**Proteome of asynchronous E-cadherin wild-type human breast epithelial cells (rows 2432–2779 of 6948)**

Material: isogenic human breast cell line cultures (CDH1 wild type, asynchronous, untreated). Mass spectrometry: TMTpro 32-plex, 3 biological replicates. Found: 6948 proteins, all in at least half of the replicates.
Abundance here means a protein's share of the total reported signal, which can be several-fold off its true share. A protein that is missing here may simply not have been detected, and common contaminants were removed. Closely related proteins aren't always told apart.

* Terminal uridylyltransferase 4 (TUT4) — 0.013%
* 40S small subunit processome assembly factor 1 (FSAF1) — 0.013%
* Proline-serine-threonine phosphatase-interacting protein 2 (PSTPIP2) — 0.013%
* Large ribosomal subunit protein mL64 (GADD45GIP1) — 0.013%
* Metastasis-associated protein MTA2 (MTA2) — 0.013%
* General transcription factor IIH subunit 1 (GTF2H1) — 0.013%
* Prefoldin subunit 3 (VBP1) — 0.013%
* Rho guanine nucleotide exchange factor 12 (ARHGEF12) — 0.013%
* V-type proton ATPase subunit F (ATP6V1F) — 0.013%
* Histone-lysine N-methyltransferase 2D (KMT2D) — 0.013%
* Ufm1-specific protease 2 (UFSP2) — 0.013%
* GTP-binding protein 1 (GTPBP1) — 0.013%
* Nondiscriminating glutamyl-tRNA synthetase EARS2, mitochondrial (EARS2) — 0.013%
* CD109 antigen (CD109) — 0.013%
* Thymidine phosphorylase (TYMP) — 0.013%
* RING finger protein 214 (RNF214) — 0.013%
* Unconventional myosin-Va (MYO5A) — 0.013%
* FH1/FH2 domain-containing protein 1 (FHOD1) — 0.013%
* Splicing regulatory glutamine/lysine-rich protein 1 (SREK1) — 0.013%
* Mannose-6-phosphate isomerase (MPI) — 0.013%
* Small ribosomal subunit protein bS6m (MRPS6) — 0.013%
* Transcription initiation factor TFIID subunit 4 (TAF4) — 0.013%
* Large ribosomal subunit protein eL15 (RPL15) — 0.013%
* Volume-regulated anion channel subunit LRRC8A (LRRC8A) — 0.013%
* Protein ITPRID2 (ITPRID2) — 0.013%
* BTB/POZ domain-containing protein KCTD12 (KCTD12) — 0.013%
* CTP synthase 2 (CTPS2) — 0.013%
* Trafficking protein particle complex subunit 3 (TRAPPC3) — 0.013%
* Bromodomain adjacent to zinc finger domain protein 2A (BAZ2A) — 0.013%
* AP-2 complex subunit mu (AP2M1) — 0.013%
* Translation initiation factor eIF2B subunit epsilon (EIF2B5) — 0.013%
* MARCKS-related protein (MARCKSL1) — 0.013%
* Kinesin light chain 3 (KLC3) — 0.013%
* Calcineurin subunit B type 1 (PPP3R1) — 0.013%
* Iron-sulfur clusters transporter ABCB7, mitochondrial (ABCB7) — 0.013%
* Ribose-phosphate pyrophosphokinase 2 (PRPS2) — 0.013%
* Zinc finger and BTB domain-containing protein 11 (ZBTB11) — 0.013%
* Ubiquitin carboxyl-terminal hydrolase 34 (USP34) — 0.013%
* Glucose-induced degradation protein 8 homolog (GID8) — 0.013%
* ERO1-like protein alpha (ERO1A) — 0.013%
* DNA mismatch repair protein Msh3 (MSH3) — 0.013%
* Large ribosomal subunit protein eL28 (RPL28) — 0.013%
* UMP-CMP kinase (CMPK1) — 0.013%
* Glutamyl-tRNA(Gln) amidotransferase subunit C, mitochondrial (GATC) — 0.013%
* Receptor-interacting serine/threonine-protein kinase 1 (RIPK1) — 0.013%
* Peroxisomal acyl-coenzyme A oxidase 3 (ACOX3) — 0.013%
* Mediator of RNA polymerase II transcription subunit 17 (MED17) — 0.013%
* Deoxynucleotidyltransferase terminal-interacting protein 2 (DNTTIP2) — 0.013%
* KH domain-containing RNA-binding protein QKI (QKI) — 0.013%
* Kelch-like ECH-associated protein 1 (KEAP1) — 0.013%
* Histone-lysine N-methyltransferase NSD2 (NSD2) — 0.013%
* Rho guanine nucleotide exchange factor 18 (ARHGEF18) — 0.013%
* E3 ubiquitin-protein ligase TRIM56 (TRIM56) — 0.013%
* Ras-related protein Rab-27B (RAB27B) — 0.013%
* Pleckstrin homology domain-containing family M member 2 (PLEKHM2) — 0.013%
* Enolase-phosphatase E1 (ENOPH1) — 0.013%
* Katanin p80 WD40 repeat-containing subunit B1 (KATNB1) — 0.013%
* Tuberin (TSC2) — 0.013%
* ATR-interacting protein (ATRIP) — 0.013%
* AT-rich interactive domain-containing protein 4B (ARID4B) — 0.013%
* AP-1 complex subunit mu-2 (AP1M2) — 0.013%
* Negative elongation factor A (NELFA) — 0.013%
* 3-ketodihydrosphingosine reductase (KDSR) — 0.013%
* Long-chain fatty acid transport protein 4 (SLC27A4) — 0.013%
* Nucleoporin NDC1 (NDC1) — 0.013%
* Diphosphomevalonate decarboxylase (MVD) — 0.013%
* ADP-ribosylation factor-related protein 1 (ARFRP1) — 0.013%
* Ubiquinol-cytochrome c reductase complex assembly factor 2 (UQCC2) — 0.013%
* UBX domain-containing protein 4 (UBXN4) — 0.013%
* ATP-dependent RNA helicase DDX39A (DDX39A) — 0.013%
* CXXC motif containing zinc binding protein (CZIB) — 0.013%
* Dolichyl-phosphate beta-glucosyltransferase (ALG5) — 0.013%
* Glomulin (GLMN) — 0.013%
* Osteoclast-stimulating factor 1 (OSTF1) — 0.013%
* Cytochrome P450 20A1 (CYP20A1) — 0.013%
* Thioredoxin-related transmembrane protein 4 (TMX4) — 0.013%
* Ras-related protein Rab-2A (RAB2A) — 0.013%
* Exosome complex component RRP43 (EXOSC8) — 0.013%
* EGF domain-specific O-linked N-acetylglucosamine transferase (EOGT) — 0.013%
* Histone H2B type 1-K (H2BC12) — 0.013%
* Polycomb complex protein BMI-1 (BMI1) — 0.013%
* eIF-2-alpha kinase GCN2 (EIF2AK4) — 0.013%
* Signal transducing adapter molecule 2 (STAM2) — 0.013%
* Ras association domain-containing protein 8 (RASSF8) — 0.013%
* Striatin (STRN) — 0.013%
* Large ribosomal subunit protein eL33 (RPL35A) — 0.013%
* Protein Njmu-R1 (C17orf75) — 0.013%
* Ras-related protein Rab-12 (RAB12) — 0.013%
* Thiopurine S-methyltransferase (TPMT) — 0.013%
* Alpha-parvin (PARVA) — 0.013%
* Translation initiation factor eIF2 assembly protein (CDC123) — 0.013%
* BRI3-binding protein (BRI3BP) — 0.013%
* Large ribosomal subunit protein uL4m (MRPL4) — 0.013%
* Ubiquitin carboxyl-terminal hydrolase 39 (USP39) — 0.013%
* Lon protease homolog 2, peroxisomal (LONP2) — 0.013%
* Malonyl-CoA-acyl carrier protein transacylase, mitochondrial (MCAT) — 0.013%
* Trafficking protein particle complex subunit 8 (TRAPPC8) — 0.013%
* Secretory carrier-associated membrane protein 1 (SCAMP1) — 0.013%
* E3 ubiquitin-protein ligase NEDD4 (NEDD4) — 0.013%
* Arginyl-tRNA--protein transferase 1 (ATE1) — 0.013%
* Rab11 family-interacting protein 1 (RAB11FIP1) — 0.013%
* Rho GTPase-activating protein 21 (ARHGAP21) — 0.013%
* Alpha-2-macroglobulin receptor-associated protein (LRPAP1) — 0.013%
* Metalloreductase STEAP3 (STEAP3) — 0.013%
* Golgi pH regulator B (GPR89B) — 0.013%
* DNA topoisomerase 3-beta-1 (TOP3B) — 0.013%
* Prenylcysteine oxidase 1 (PCYOX1) — 0.013%
* Neurofibromin (NF1) — 0.013%
* Latent-transforming growth factor beta-binding protein 1 (LTBP1) — 0.013%
* Atlastin-2 (ATL2) — 0.013%
* Multivesicular body subunit 12A (MVB12A) — 0.013%
* Polyadenylate-binding protein-interacting protein 1 (PAIP1) — 0.013%
* Mitotic checkpoint serine/threonine-protein kinase BUB1 beta (BUB1B) — 0.013%
* WD repeat-containing protein 55 (WDR55) — 0.013%
* CD166 antigen (ALCAM) — 0.013%
* HLA class I histocompatibility antigen, A alpha chain (HLA-A) — 0.013%
* Rho-related GTP-binding protein RhoG (RHOG) — 0.013%
* Acyl-CoA-binding domain-containing protein 6 (ACBD6) — 0.013%
* Serine/threonine-protein phosphatase 2A activator (PTPA) — 0.013%
* E3 ubiquitin-protein ligase DTX3L (DTX3L) — 0.013%
* Fos-related antigen 2 (FOSL2) — 0.013%
* NHP2-like protein 1 (SNU13) — 0.013%
* WD repeat and FYVE domain-containing protein 1 (WDFY1) — 0.013%
* Nucleoside diphosphate kinase A (NME1) — 0.013%
* Rho GTPase-activating protein 35 (ARHGAP35) — 0.013%
* Pirin (PIR) — 0.013%
* Cyclin-dependent kinase 2 (CDK2) — 0.013%
* Endoplasmic reticulum junction formation protein lunapark (LNPK) — 0.013%
* Splicing factor ESS-2 homolog (ESS2) — 0.013%
* Integrator complex subunit 14 (INTS14) — 0.013%
* Interferon regulatory factor 3 (IRF3) — 0.013%
* Mitochondrial chaperone BCS1 (BCS1L) — 0.013%
* Protocadherin Fat 1 (FAT1) — 0.013%
* Mitochondrial disaggregase (CLPB) — 0.013%
* TBC1 domain family member 15 (TBC1D15) — 0.013%
* Pyruvate dehydrogenase phosphatase regulatory subunit, mitochondrial (PDPR) — 0.013%
* Mitochondrial potassium channel ATP-binding subunit (ABCB8) — 0.013%
* Small ribosomal subunit protein mS31 (MRPS31) — 0.013%
* MAP kinase-activating death domain protein (MADD) — 0.013%
* Putative peptidyl-tRNA hydrolase PTRHD1 (PTRHD1) — 0.013%
* Actin-related protein 5 (ACTR5) — 0.013%
* 3-oxoacyl-[acyl-carrier-protein] synthase, mitochondrial (OXSM) — 0.013%
* Large subunit GTPase 1 homolog (LSG1) — 0.013%
* Cell death regulator Aven (AVEN) — 0.012%
* DNA dC->dU-editing enzyme APOBEC-3C (APOBEC3C) — 0.012%
* L-fucose kinase (FCSK) — 0.012%
* YTH domain-containing family protein 3 (YTHDF3) — 0.012%
* Phosphatase and actin regulator 4 (PHACTR4) — 0.012%
* Small nuclear ribonucleoprotein E (SNRPE) — 0.012%
* Trafficking protein particle complex subunit 12 (TRAPPC12) — 0.012%
* Filamin-binding LIM protein 1 (FBLIM1) — 0.012%
* Something about silencing protein 10 (UTP3) — 0.012%
* Sphingosine-1-phosphate lyase 1 (SGPL1) — 0.012%
* Anaphase-promoting complex subunit 4 (ANAPC4) — 0.012%
* Uncharacterized protein FLJ45252 (Q6ZSR9) — 0.012%
* Protein PBDC1 (PBDC1) — 0.012%
* Ataxin-3 (ATXN3) — 0.012%
* Transmembrane protein 33 (TMEM33) — 0.012%
* DNA-directed RNA polymerase I subunit RPA43 (POLR1F) — 0.012%
* Phosphatidylinositol 4-kinase beta (PI4KB) — 0.012%
* Endoplasmic reticulum resident protein 44 (ERP44) — 0.012%
* Protein S100-A13 (S100A13) — 0.012%
* Plasma membrane calcium-transporting ATPase 4 (ATP2B4) — 0.012%
* Protein diaphanous homolog 2 (DIAPH2) — 0.012%
* Inositol-trisphosphate 3-kinase C (ITPKC) — 0.012%
* Small ribosomal subunit protein uS15 (RPS13) — 0.012%
* Hydroxyacylglutathione hydrolase, mitochondrial (HAGH) — 0.012%
* Protein LSM14 homolog A (LSM14A) — 0.012%
* Fucose-1-phosphate guanylyltransferase (FPGT) — 0.012%
* Astrocytic phosphoprotein PEA-15 (PEA15) — 0.012%
* N-acetylneuraminate-9-phosphate synthase (NANS) — 0.012%
* Centrosome-associated protein 350 (CEP350) — 0.012%
* Cytosolic Fe-S cluster assembly factor NUBP1 (NUBP1) — 0.012%
* Large ribosomal subunit protein uL15m (MRPL15) — 0.012%
* Charged multivesicular body protein 5 (CHMP5) — 0.012%
* Mannose-1-phosphate guanylyltransferase catalytic subunit beta (GMPPB) — 0.012%
* Chitobiosyldiphosphodolichol beta-mannosyltransferase (ALG1) — 0.012%
* Transmembrane 9 superfamily member 4 (TM9SF4) — 0.012%
* Organic cation/carnitine transporter 2 (SLC22A5) — 0.012%
* Peroxisomal targeting signal 1 receptor (PEX5) — 0.012%
* Protein mono-ADP-ribosyltransferase PARP12 (PARP12) — 0.012%
* Outer kinetochore KNL1 complex subunit KNL1 (KNL1) — 0.012%
* UAP56-interacting factor (FYTTD1) — 0.012%
* Ubiquitin conjugation factor E4 A (UBE4A) — 0.012%
* Acetoacetyl-CoA synthetase (AACS) — 0.012%
* Thymidylate kinase (DTYMK) — 0.012%
* Leucine-rich repeat and calponin homology domain-containing protein 1 (LRCH1) — 0.012%
* Kinesin-like protein KIF16B (KIF16B) — 0.012%
* Tricarboxylate transport protein, mitochondrial (SLC25A1) — 0.012%
* Inosine-5'-monophosphate dehydrogenase 1 (IMPDH1) — 0.012%
* Dihydropyrimidine dehydrogenase [NADP(+)] (DPYD) — 0.012%
* Rho guanine nucleotide exchange factor 16 (ARHGEF16) — 0.012%
* Phospholipid-transporting ATPase IG (ATP11C) — 0.012%
* Probable U3 small nucleolar RNA-associated protein 11 (UTP11) — 0.012%
* NEDD4-binding protein 1 (N4BP1) — 0.012%
* U1 small nuclear ribonucleoprotein A (SNRPA) — 0.012%
* Rho family-interacting cell polarization regulator 1 (RIPOR1) — 0.012%
* Vesicle-associated membrane protein-associated protein A (VAPA) — 0.012%
* Plasma membrane calcium-transporting ATPase 1 (ATP2B1) — 0.012%
* Mitochondrial carrier homolog 2 (MTCH2) — 0.012%
* Retrotransposon-derived protein PEG10 (PEG10) — 0.012%
* Retinoid-inducible serine carboxypeptidase (SCPEP1) — 0.012%
* Quinone oxidoreductase (CRYZ) — 0.012%
* COP9 signalosome complex subunit 8 (COPS8) — 0.012%
* DAZ-associated protein 1 (DAZAP1) — 0.012%
* Nucleolar MIF4G domain-containing protein 1 (NOM1) — 0.012%
* Biliverdin reductase A (BLVRA) — 0.012%
* Regulator of MON1-CCZ1 complex (RMC1) — 0.012%
* Conserved oligomeric Golgi complex subunit 8 (COG8) — 0.012%
* Rho GDP-dissociation inhibitor 1 (ARHGDIA) — 0.012%
* NADH dehydrogenase [ubiquinone] 1 alpha subcomplex subunit 10, mitochondrial (NDUFA10) — 0.012%
* tRNA (cytidine(32)/guanosine(34)-2'-O)-methyltransferase (FTSJ1) — 0.012%
* Striatin-3 (STRN3) — 0.012%
* Glutathione S-transferase theta-2 (GSTT2) — 0.012%
* Cleavage and polyadenylation specificity factor subunit 6 (CPSF6) — 0.012%
* RNA-binding protein FXR2 (FXR2) — 0.012%
* Striatin-interacting protein 1 (STRIP1) — 0.012%
* DNA methyltransferase 1-associated protein 1 (DMAP1) — 0.012%
* Vacuolar protein sorting-associated protein 41 homolog (VPS41) — 0.012%
* DnaJ homolog subfamily C member 17 (DNAJC17) — 0.012%
* Egl nine homolog 1 (EGLN1) — 0.012%
* Kinesin-like protein KIF3A (KIF3A) — 0.012%
* Ubiquilin-1 (UBQLN1) — 0.012%
* Eukaryotic translation initiation factor 4E transporter (EIF4ENIF1) — 0.012%
* Autophagy-related protein 9A (ATG9A) — 0.012%
* Epidermal growth factor receptor kinase substrate 8-like protein 1 (EPS8L1) — 0.012%
* GRIP and coiled-coil domain-containing protein 2 (GCC2) — 0.012%
* ADP/ATP translocase 1 (SLC25A4) — 0.012%
* Connector enhancer of kinase suppressor of ras 1 (CNKSR1) — 0.012%
* AP-4 complex subunit epsilon-1 (AP4E1) — 0.012%
* Copper transport protein ATOX1 (ATOX1) — 0.012%
* Adenosine 5'-monophosphoramidase HINT2 (HINT2) — 0.012%
* Cytochrome c oxidase subunit 5B, mitochondrial (COX5B) — 0.012%
* ADP-ribosylation factor-like protein 8A (ARL8A) — 0.012%
* LIM and senescent cell antigen-like-containing domain protein 1 (LIMS1) — 0.012%
* Splicing factor 1 (SF1) — 0.012%
* Rab GTPase-activating protein 1-like (RABGAP1L) — 0.012%
* Serine/threonine-protein phosphatase 6 catalytic subunit (PPP6C) — 0.012%
* 2',3'-cyclic-nucleotide 3'-phosphodiesterase (CNP) — 0.012%
* Transcription factor 20 (TCF20) — 0.012%
* Dual specificity mitogen-activated protein kinase kinase 4 (MAP2K4) — 0.012%
* Regulator of G-protein signaling 10 (RGS10) — 0.012%
* Protein odr-4 homolog (ODR4) — 0.012%
* Sepiapterin reductase (SPR) — 0.012%
* COMM domain-containing protein 10 (COMMD10) — 0.012%
* CD2 antigen cytoplasmic tail-binding protein 2 (CD2BP2) — 0.012%
* Terminal uridylyltransferase 7 (TUT7) — 0.012%
* Vacuolar protein sorting-associated protein 18 homolog (VPS18) — 0.012%
* Huntingtin-interacting protein 1-related protein (HIP1R) — 0.012%
* NEDD8-conjugating enzyme UBE2F (UBE2F) — 0.012%
* Proline-rich protein PRCC (PRCC) — 0.012%
* Translocation protein SEC62 (SEC62) — 0.012%
* Mitotic spindle assembly checkpoint protein MAD2A (MAD2L1) — 0.012%
* Vacuolar-sorting protein SNF8 (SNF8) — 0.012%
* Heat shock 70 kDa protein 12A (HSPA12A) — 0.012%
* tRNA-dihydrouridine(20) synthase [NAD(P)+]-like (DUS2) — 0.012%
* SH3 domain-binding protein 4 (SH3BP4) — 0.012%
* Fatty acyl-CoA reductase 1 (FAR1) — 0.012%
* Adipocyte plasma membrane-associated protein (APMAP) — 0.012%
* RILP-like protein 1 (RILPL1) — 0.012%
* Ral GTPase-activating protein subunit alpha-2 (RALGAPA2) — 0.012%
* N-acetylgalactosamine kinase (GALK2) — 0.012%
* Selenocysteine-specific elongation factor (EEFSEC) — 0.012%
* Ras-related protein Rab-3D (RAB3D) — 0.012%
* Probable cytosolic iron-sulfur protein assembly protein CIAO1 (CIAO1) — 0.012%
* Centrosome-associated protein CEP250 (CEP250) — 0.012%
* Polypyrimidine tract-binding protein 3 (PTBP3) — 0.012%
* Armadillo repeat-containing protein 1 (ARMC1) — 0.012%
* M-phase phosphoprotein 8 (MPHOSPH8) — 0.012%
* Nuclear factor 1 C-type (NFIC) — 0.012%
* Transcription initiation factor TFIID subunit 6 (TAF6) — 0.012%
* SURP and G-patch domain-containing protein 2 (SUGP2) — 0.012%
* Transcription initiation factor TFIID subunit 2 (TAF2) — 0.012%
* Nucleoporin Nup43 (NUP43) — 0.012%
* Negative elongation factor B (NELFB) — 0.012%
* CDK5 regulatory subunit-associated protein 2 (CDK5RAP2) — 0.012%
* SWI/SNF-related matrix-associated actin-dependent regulator of chromatin subfamily A member 2 (SMARCA2) — 0.012%
* Protein RER1 (RER1) — 0.012%
* Notchless protein homolog 1 (NLE1) — 0.012%
* ADP-ribosylhydrolase ARH3 (ADPRS) — 0.012%
* Iron-sulfur cluster assembly enzyme ISCU (ISCU) — 0.012%
* Elongin-B (ELOB) — 0.012%
* RNA-binding protein 33 (RBM33) — 0.012%
* NADH dehydrogenase [ubiquinone] 1 alpha subcomplex subunit 7 (NDUFA7) — 0.012%
* Kelch repeat and BTB domain-containing protein 2 (KBTBD2) — 0.012%
* Sorting nexin-27 (SNX27) — 0.012%
* Partner of Y14 and mago (PYM1) — 0.012%
* CUB domain-containing protein 1 (CDCP1) — 0.012%
* Phosphatidylinositol-3-phosphatase SAC1 (SACM1L) — 0.012%
* 26S proteasome non-ATPase regulatory subunit 9 (PSMD9) — 0.012%
* Helicase-like transcription factor (HLTF) — 0.012%
* Protein PALS1 (PALS1) — 0.012%
* Ras-related protein Rab-5A (RAB5A) — 0.012%
* Iron-sulfur cluster transfer protein NUBPL (NUBPL) — 0.012%
* Cleavage stimulation factor subunit 2 tau variant (CSTF2T) — 0.012%
* Small ribosomal subunit protein mS33 (MRPS33) — 0.012%
* Centrosomal protein of 85 kDa (CEP85) — 0.012%
* Aldehyde dehydrogenase family 16 member A1 (ALDH16A1) — 0.012%
* Craniofacial development protein 1 (CFDP1) — 0.012%
* CCR4-NOT transcription complex subunit 3 (CNOT3) — 0.012%
* Kinesin-like protein KIF3B (KIF3B) — 0.012%
* Flotillin-1 (FLOT1) — 0.012%
* E3 ubiquitin-protein ligase RNF114 (RNF114) — 0.012%
* Ankyrin repeat domain-containing protein 50 (ANKRD50) — 0.012%
* Large ribosomal subunit protein uL2m (MRPL2) — 0.012%
* Fatty acid-binding protein 5 (FABP5) — 0.012%
* Sorting nexin-8 (SNX8) — 0.012%
* DNA replication complex GINS protein PSF3 (GINS3) — 0.012%
* Protein NipSnap homolog 2 (NIPSNAP2) — 0.012%
* Phosphorylase b kinase regulatory subunit alpha, skeletal muscle isoform (PHKA1) — 0.012%
* Deoxyhypusine synthase (DHPS) — 0.012%
* Propionyl-CoA carboxylase alpha chain, mitochondrial (PCCA) — 0.012%
* Tyrosine-protein kinase Fer (FER) — 0.012%
* Protein LZIC (LZIC) — 0.012%
* AP-1 complex subunit gamma-like 2 (AP1G2) — 0.012%
* CD276 antigen (CD276) — 0.012%
* RNA ligase 1 (RLIG1) — 0.012%
* Guanine nucleotide-binding protein G(s) subunit alpha isoforms XLas (GNAS) — 0.012%
* Flavin reductase (NADPH) (BLVRB) — 0.012%
* Large ribosomal subunit protein uL22m (MRPL22) — 0.012%
* UBX domain-containing protein 6 (UBXN6) — 0.012%
* Apolipoprotein L2 (APOL2) — 0.012%
* HCLS1-binding protein 3 (HS1BP3) — 0.012%
* Protein SAAL1 (SAAL1) — 0.012%
* CDGSH iron-sulfur domain-containing protein 2 (CISD2) — 0.012%
* ATPase MORC2 (MORC2) — 0.012%
* Large ribosomal subunit protein bL19m (MRPL19) — 0.012%
* Ras-specific guanine nucleotide-releasing factor RalGPS2 (RALGPS2) — 0.012%
* Kinetochore protein Spc24 (SPC24) — 0.012%
* tRNA endonuclease ANKZF1 (ANKZF1) — 0.012%
* DNA fragmentation factor subunit alpha (DFFA) — 0.012%
* Histone H1.4 (H1-4) — 0.012%
* Cdc42 effector protein 4 (CDC42EP4) — 0.012%
* Pseudouridylate synthase PUS7L (PUS7L) — 0.012%
* Interferon-induced 35 kDa protein (IFI35) — 0.012%
* Profilin-2 (PFN2) — 0.012%
* Endoplasmic reticulum-Golgi intermediate compartment protein 1 (ERGIC1) — 0.012%
* Unconventional myosin-Vb (MYO5B) — 0.012%
* Kinesin-like protein KIF1B (KIF1B) — 0.012%
* Echinoderm microtubule-associated protein-like 4 (EML4) — 0.012%
* E3 ubiquitin-protein ligase UBR3 (UBR3) — 0.012%
* Aldo-keto reductase family 1 member C2 (AKR1C2) — 0.012%
* Sodium bicarbonate cotransporter 3 (SLC4A7) — 0.012%
* U3 small nucleolar RNA-associated protein 18 homolog (UTP18) — 0.012%
* BRCA1-A complex subunit RAP80 (UIMC1) — 0.012%
* Proteasome subunit beta type-7 (PSMB7) — 0.012%
* Uncharacterized protein C1orf50 (C1orf50) — 0.011%
* Glutamate-rich protein 1 (ERICH1) — 0.011%